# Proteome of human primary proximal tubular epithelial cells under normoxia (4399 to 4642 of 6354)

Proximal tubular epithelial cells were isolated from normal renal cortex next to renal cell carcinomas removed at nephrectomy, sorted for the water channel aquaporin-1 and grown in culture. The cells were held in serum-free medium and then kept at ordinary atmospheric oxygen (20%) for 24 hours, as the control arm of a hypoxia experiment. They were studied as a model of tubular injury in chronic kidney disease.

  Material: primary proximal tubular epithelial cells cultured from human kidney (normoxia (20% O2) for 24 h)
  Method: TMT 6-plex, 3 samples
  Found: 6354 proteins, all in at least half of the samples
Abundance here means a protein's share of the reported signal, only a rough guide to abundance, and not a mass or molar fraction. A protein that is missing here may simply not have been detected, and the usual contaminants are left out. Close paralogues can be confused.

COP9 signalosome complex subunit 5 (COPS5): 20 ppm; DNA (cytosine-5)-methyltransferase 1 (DNMT1): 20 ppm; Inosine triphosphate pyrophosphatase (ITPA): 20 ppm; N-alpha-acetyltransferase 16, NatA auxiliary subunit (NAA16): 20 ppm; Trafficking protein particle complex subunit 6B (TRAPPC6B): 20 ppm; C2 domain-containing protein 5 (C2CD5): 20 ppm; Activating signal cointegrator 1 complex subunit 2 (ASCC2): 20 ppm; DNA excision repair protein ERCC-6-like (ERCC6L): 20 ppm; Transcription initiation factor TFIID subunit 1 (TAF1): 20 ppm; Non-structural maintenance of chromosomes element 1 homolog (NSMCE1): 20 ppm; Caspase activity and apoptosis inhibitor 1 (CAAP1): 20 ppm; Armadillo repeat-containing protein 6 (ARMC6): 20 ppm; Bombesin receptor-activated protein C6orf89 (C6orf89): 20 ppm; CLK4-associating serine/arginine rich protein (CLASRP): 20 ppm; Disks large-associated protein 4 (DLGAP4): 20 ppm; Zinc finger FYVE domain-containing protein 21 (ZFYVE21): 20 ppm.
Zinc finger protein 708 (ZNF708): 20 ppm; Serine/threonine-protein kinase 3 (STK3): 20 ppm; Ubiquitin carboxyl-terminal hydrolase 36 (USP36): 20 ppm; FAD-linked sulfhydryl oxidase ALR (GFER): 20 ppm; Sodium/calcium exchanger 1 (SLC8A1): 20 ppm; GPI mannosyltransferase 3 (PIGB): 20 ppm; Amidophosphoribosyltransferase (PPAT): 20 ppm; NADH-ubiquinone oxidoreductase chain 4 (MT-ND4): 20 ppm; LYR motif-containing protein 2 (LYRM2): 20 ppm; Deubiquitinating protein VCPIP1 (VCPIP1): 20 ppm; Phosphoinositide 3-kinase regulatory subunit 4 (PIK3R4): 20 ppm; GRAM domain-containing protein 1A (GRAMD1A): 20 ppm; Phosphatidylinositide phosphatase SAC2 (INPP5F): 20 ppm; Retinal dehydrogenase 2 (ALDH1A2): 20 ppm; Target of Myb1 membrane trafficking protein (TOM1): 20 ppm; N-alpha-acetyltransferase 40 (NAA40): 20 ppm.
Multifunctional methyltransferase subunit TRM112-like protein (TRMT112): 20 ppm; BolA-like protein 3 (BOLA3): 20 ppm; Bifunctional epoxide hydrolase 2 (EPHX2): 20 ppm; Acyl-CoA-binding protein (DBI): 20 ppm; DNA-directed RNA polymerase I subunit RPA34 (POLR1G): 20 ppm; COX18 protein (COX18): 20 ppm; AT-rich interactive domain-containing protein 4B (ARID4B): 20 ppm; Pecanex-like protein 3 (PCNX3): 20 ppm; Nuclear inhibitor of protein phosphatase 1 (PPP1R8): 20 ppm; Max-binding protein MNT (MNT): 20 ppm; Apoptosis-stimulating of p53 protein 2 (TP53BP2): 20 ppm; Inhibitor of growth protein 4 (ING4): 20 ppm; Bromodomain-containing protein 4 (BRD4): 20 ppm; Elongator complex protein 1 (ELP1): 20 ppm; Urokinase-type plasminogen activator (PLAU): 20 ppm; Ectonucleoside triphosphate diphosphohydrolase 6 (ENTPD6): 20 ppm.
Protein transport protein Sec24A (SEC24A): 20 ppm; Ribose-5-phosphate isomerase (RPIA): 20 ppm; Mucosa-associated lymphoid tissue lymphoma translocation protein 1 (MALT1): 20 ppm; Membrane-associated phosphatidylinositol transfer protein 2 (PITPNM2): 20 ppm; Natural resistance-associated macrophage protein 2 (SLC11A2): 20 ppm; Selenoprotein K (SELENOK): 20 ppm; E3 ubiquitin-protein ligase HECW2 (HECW2): 20 ppm; Transcription initiation factor IIB (GTF2B): 20 ppm; rRNA-processing protein UTP23 homolog (UTP23): 20 ppm; Ectopic P granules protein 5 homolog (EPG5): 20 ppm; Serine/threonine-protein kinase WNK1 (WNK1): 20 ppm; Nucleoside diphosphate kinase A (NME1): 20 ppm; 2-aminoethanethiol dioxygenase (ADO): 20 ppm; Peroxisomal membrane protein PEX13 (PEX13): 19 ppm; M-phase phosphoprotein 6 (MPHOSPH6): 19 ppm; Transmembrane protein 161A (TMEM161A): 19 ppm.
Coiled-coil domain-containing protein 71L (CCDC71L): 19 ppm; DNA fragmentation factor subunit alpha (DFFA): 19 ppm; Copper transport protein ATOX1 (ATOX1): 19 ppm; Zinc finger protein 280C (ZNF280C): 19 ppm; WW domain-binding protein 2 (WBP2): 19 ppm; Serine/threonine-protein kinase 16 (STK16): 19 ppm; TATA-binding protein-associated factor 172 (BTAF1): 19 ppm; Proteasome subunit beta type-2 (PSMB2): 19 ppm; 5-aminolevulinate synthase, non-specific, mitochondrial (ALAS1): 19 ppm; Tafazzin (TAFAZZIN): 19 ppm; RNA N(6)-adenosine-methyltransferase METTL16 (METTL16): 19 ppm; Lysophosphatidic acid receptor 1 (LPAR1): 19 ppm; Transcription initiation factor IIA subunit 2 (GTF2A2): 19 ppm; Sorting nexin-19 (SNX19): 19 ppm; Coiled-coil domain-containing protein 22 (CCDC22): 19 ppm; Arylsulfatase D (ARSD): 19 ppm.
Uncharacterized protein C6orf136 (C6orf136): 19 ppm; Reversion-inducing cysteine-rich protein with Kazal motifs (RECK): 19 ppm; COMM domain-containing protein 2 (COMMD2): 19 ppm; SAP30-binding protein (SAP30BP): 19 ppm; Protein lin-7 homolog A (LIN7A): 19 ppm; Sp110 nuclear body protein (SP110): 19 ppm; Arrestin domain-containing protein 3 (ARRDC3): 19 ppm; BTB/POZ domain-containing protein 9 (BTBD9): 19 ppm; Peroxisomal leader peptide-processing protease (TYSND1): 19 ppm; NF-kappa-B-activating protein (NKAP): 19 ppm; PRKC apoptosis WT1 regulator protein (PAWR): 19 ppm; ATP-dependent (S)-NAD(P)H-hydrate dehydratase (NAXD): 19 ppm; Liprin-alpha-1 (PPFIA1): 19 ppm; Thiosulfate:glutathione sulfurtransferase (TSTD1): 19 ppm; Ribosome quality control complex subunit TCF25 (TCF25): 19 ppm; DCC-interacting protein 13-alpha (APPL1): 19 ppm.
Nonsense-mediated mRNA decay factor SMG8 (SMG8): 19 ppm; WD repeat-containing protein 35 (WDR35): 19 ppm; Flavin reductase (NADPH) (BLVRB): 19 ppm; Ninein (NIN): 19 ppm; Acyl-coenzyme A diphosphatase FITM2 (FITM2): 19 ppm; Transcription initiation factor TFIID subunit 2 (TAF2): 19 ppm; Dual specificity protein kinase CLK3 (CLK3): 19 ppm; Phospholipid transfer protein (PLTP): 19 ppm; Suppressor of tumorigenicity 7 protein (ST7): 19 ppm; GTP-binding protein RAD (RRAD): 19 ppm; RNA-binding protein 12 (RBM12): 19 ppm; Methylosome protein WDR77 (WDR77): 19 ppm; Metal cation symporter ZIP8 (SLC39A8): 19 ppm; Lysosomal thioesterase PPT2 (PPT2): 19 ppm; Serine/threonine-protein phosphatase CPPED1 (CPPED1): 19 ppm; Phosphatidylinositol N-acetylglucosaminyltransferase subunit H (PIGH): 19 ppm.
GRIP1-associated protein 1 (GRIPAP1): 19 ppm; Palmitoyltransferase ZDHHC2 (ZDHHC2): 18 ppm; Kunitz-type protease inhibitor 1 (SPINT1): 18 ppm; Dolichyl pyrophosphate Glc1Man9GlcNAc2 alpha-1,3-glucosyltransferase (ALG8): 18 ppm; Transmembrane protein 237 (TMEM237): 18 ppm; Interferon regulatory factor 3 (IRF3): 18 ppm; Divergent protein kinase domain 2A (DIPK2A): 18 ppm; Ribonucleoside-diphosphate reductase subunit M2 B (RRM2B): 18 ppm; CDP-diacylglycerol--inositol 3-phosphatidyltransferase (CDIPT): 18 ppm; Rho family-interacting cell polarization regulator 1 (RIPOR1): 18 ppm; Translocating chain-associated membrane protein 2 (TRAM2): 18 ppm; Striatin-4 (STRN4): 18 ppm; Mitochondrial import receptor subunit TOM6 homolog (TOMM6): 18 ppm; Dipeptidyl peptidase 9 (DPP9): 18 ppm; Frizzled-7 (FZD7): 18 ppm; Prostaglandin E synthase (PTGES): 18 ppm.
Large ribosomal subunit protein mL51 (MRPL51): 18 ppm; Transmembrane protein 181 (TMEM181): 18 ppm; L-amino-acid oxidase (IL4I1): 18 ppm; Macoilin (MACO1): 18 ppm; Nucleolar protein 9 (NOP9): 18 ppm; Mitochondrial import inner membrane translocase subunit Tim17-A (TIMM17A): 18 ppm; SH3 domain-containing kinase-binding protein 1 (SH3KBP1): 18 ppm; Monoacylglycerol lipase ABHD2 (ABHD2): 18 ppm; Methionine synthase (MTR): 18 ppm; Stromal membrane-associated protein 1 (SMAP1): 18 ppm; Ubiquitin-like modifier-activating enzyme 7 (UBA7): 18 ppm; Apolipoprotein D (APOD): 18 ppm; Post-GPI attachment to proteins factor 6 (PGAP6): 18 ppm; tRNA (guanine(10)-N(2))-methyltransferase TRMT11 (TRMT11): 18 ppm; Lysosomal membrane ascorbate-dependent ferrireductase CYB561A3 (CYB561A3): 18 ppm; Ubiquitin-conjugating enzyme E2 variant 3 (UEVLD): 18 ppm.
Peptide deformylase, mitochondrial (PDF): 18 ppm; Proteinase-activated receptor 2 (F2RL1): 18 ppm; 5'-nucleotidase domain-containing protein 1 (NT5DC1): 18 ppm; Nicotinamide/nicotinic acid mononucleotide adenylyltransferase 3 (NMNAT3): 18 ppm; Numb-like protein (NUMBL): 18 ppm; SOSS complex subunit B1 (NABP2): 18 ppm; Acyl-CoA (8-3)-desaturase (FADS1): 18 ppm; Zinc finger and BTB domain-containing protein 40 (ZBTB40): 18 ppm; Claudin-1 (CLDN1): 18 ppm; ARAF protein (ARAF): 18 ppm; High affinity cationic amino acid transporter 1 (SLC7A1): 18 ppm; Tetratricopeptide repeat protein 7B (TTC7B): 18 ppm; Exosome complex component RRP46 (EXOSC5): 18 ppm; Protein LZIC (LZIC): 18 ppm; Phosphatidylinositol N-acetylglucosaminyltransferase subunit A (PIGA): 18 ppm; Histone-lysine N-methyltransferase SMYD3 (SMYD3): 18 ppm.
Regulator of nonsense transcripts 3B (UPF3B): 18 ppm; Deoxyribonuclease TATDN1 (TATDN1): 18 ppm; Cystine/glutamate transporter (SLC7A11): 18 ppm; CTD nuclear envelope phosphatase 1 (CTDNEP1): 18 ppm; RWD domain-containing protein 1 (RWDD1): 18 ppm; Exportin-4 (XPO4): 18 ppm; Shiftless antiviral inhibitor of ribosomal frameshifting protein (SHFL): 18 ppm; Tectonic-like complex member MKS1 (MKS1): 18 ppm; Nuclear receptor coactivator 4 (NCOA4): 18 ppm; Protein YIPF1 (YIPF1): 18 ppm; Integrin alpha-11 (ITGA11): 18 ppm; Peptidyl-prolyl cis-trans isomerase NIMA-interacting 1 (PIN1): 18 ppm; Protein Wiz (WIZ): 18 ppm; A-kinase anchor protein 5 (AKAP5): 18 ppm; FAST kinase domain-containing protein 3, mitochondrial (FASTKD3): 18 ppm; SPARC: 18 ppm.
Methyltransferase-like protein 7B (METTL7B): 18 ppm; Bis(5'-adenosyl)-triphosphatase (FHIT): 18 ppm; Protein adenylyltransferase SelO, mitochondrial (SELENOO): 18 ppm; Constitutive coactivator of PPAR-gamma-like protein 2 (FAM120C): 18 ppm; Ribose-phosphate pyrophosphokinase 1 (PRPS1): 18 ppm; Long-chain-fatty-acid--CoA ligase 5 (ACSL5): 18 ppm; Sodium-coupled neutral amino acid transporter 5 (SLC38A5): 18 ppm; Protein O-mannosyl-transferase TMTC4 (TMTC4): 18 ppm; Glycylpeptide N-tetradecanoyltransferase (NMT2): 18 ppm; Cytochrome P450 3A7 (CYP3A7): 18 ppm; SNARE-associated protein Snapin (SNAPIN): 18 ppm; Hydroxypyruvate isomerase (HYI): 18 ppm; Polymerase delta-interacting protein 3 (POLDIP3): 18 ppm; Kelch-like protein 7 (KLHL7): 17 ppm; NDRG family member 3, isoform CRA_c (NDRG3): 17 ppm; PHD and RING finger domain-containing protein 1 (PHRF1): 17 ppm.
Transcription factor E2F3 (E2F3): 17 ppm; 55 kDa erythrocyte membrane protein (MPP1): 17 ppm; Testis-expressed protein 2 (TEX2): 17 ppm; ATP synthase F(0) complex subunit k, mitochondrial (ATP5MK): 17 ppm; Chromodomain-helicase-DNA-binding protein 1-like (CHD1L): 17 ppm; Integrator complex subunit 10 (INTS10): 17 ppm; GPI-anchor transamidase component PIGU (PIGU): 17 ppm; Transforming growth factor beta-1-induced transcript 1 protein (TGFB1I1): 17 ppm; Telomerase-binding protein EST1A (SMG6): 17 ppm; Adenylate cyclase type 7 (ADCY7): 17 ppm; Ankyrin repeat domain-containing protein 13A (ANKRD13A): 17 ppm; Mitogen-activated protein kinase kinase kinase 7 (MAP3K7): 17 ppm; Reticulophagy regulator 2 (RETREG2): 17 ppm; Coiled-coil-helix-coiled-coil-helix domain-containing protein 5 (CHCHD5): 17 ppm; Centrosomal protein of 57 kDa (CEP57): 17 ppm; GTP-binding protein 1 (GTPBP1): 17 ppm.
Transcription factor MafG (MAFG): 17 ppm; Platelet-activating factor acetylhydrolase IB subunit alpha2 (PAFAH1B2): 17 ppm; Amphoterin-induced protein 2 (AMIGO2): 17 ppm; Zinc transporter ZIP3 (SLC39A3): 17 ppm; Ras-related C3 botulinum toxin substrate 2 (RAC2): 17 ppm; Replication protein A 32 kDa subunit (RPA2): 17 ppm; Zinc finger protein 512B (ZNF512B): 17 ppm; Glomulin (GLMN): 17 ppm; Glutamine amidotransferase-like class 1 domain-containing protein 1 (GATD1): 17 ppm; Vesicle-trafficking protein SEC22a (SEC22A): 17 ppm; DNA methyltransferase 1-associated protein 1 (DMAP1): 17 ppm; Tuberin (TSC2): 17 ppm; Transcriptional regulator QRICH1 (QRICH1): 17 ppm; DNA mismatch repair protein Msh3 (MSH3): 17 ppm; Migration and invasion enhancer 1 (MIEN1): 17 ppm; UBX domain-containing protein 8 (UBXN8): 17 ppm.
Histone-lysine N-methyltransferase SETMAR (SETMAR): 17 ppm; Integrator complex subunit 12 (INTS12): 17 ppm; F-box/WD repeat-containing protein 11 (FBXW11): 17 ppm; Coiled-coil domain-containing protein 25 (CCDC25): 17 ppm; LisH domain-containing protein ARMC9 (ARMC9): 17 ppm; Xylosyltransferase 2 (XYLT2): 17 ppm; CDKN2A-interacting protein (CDKN2AIP): 17 ppm; Ephrin-A5 (EFNA5): 17 ppm; BLOC-1-related complex subunit 6 (BORCS6): 17 ppm; Dual specificity protein phosphatase 23 (DUSP23): 17 ppm; Small ubiquitin-related modifier 2 (SUMO2): 17 ppm; WD repeat and FYVE domain-containing protein 3 (WDFY3): 17 ppm; Neugrin (NGRN): 17 ppm; Protein SSXT (SS18): 17 ppm; Glycerol-3-phosphate phosphatase (PGP): 17 ppm; Adapter molecule crk (CRK): 17 ppm.
Probable palmitoyltransferase ZDHHC24 (ZDHHC24): 17 ppm; Nuclear cap-binding protein subunit 2 (NCBP2): 17 ppm; Ubiquitin-protein ligase E3A (UBE3A): 17 ppm; Beta-1,3-galactosyltransferase 5 (B3GALT5): 17 ppm.